ZMO0459 (Lipoprotein releasing system, transmembrane protein, LolC/E family), Zymomonas mobilis

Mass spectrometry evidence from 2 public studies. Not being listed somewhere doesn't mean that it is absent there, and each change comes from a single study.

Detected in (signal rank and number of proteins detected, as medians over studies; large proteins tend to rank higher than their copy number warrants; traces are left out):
cultured cells | #1000 of 1600 (2 studies, 960 to 1100)

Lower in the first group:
50% hydrolysate vs minimal medium — Zymomonas mobilis ZM4 cultures grown anaerobically — 1.8x (n=3)
100% hydrolysate vs minimal medium — Zymomonas mobilis ZM4 cultures grown anaerobically — 1.7x (n=3)